DSG3, Desmoglein 3, Macaca mulatta [F7GWF7]

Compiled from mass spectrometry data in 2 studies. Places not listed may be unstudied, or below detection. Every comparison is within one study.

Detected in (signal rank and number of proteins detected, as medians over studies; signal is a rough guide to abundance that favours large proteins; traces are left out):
skin of back  rank 1400 of 5300 (1 study)
facial skin  rank 1800 of 3400 (1 study)

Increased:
gestation day 110 vs day 85 — albumin-depleted amniotic fluid from pregnant rhesus macaques — 1.6-fold (n=7)
gestation day 135 vs day 85 — albumin-depleted amniotic fluid from pregnant rhesus macaques — 1.7-fold (n=7)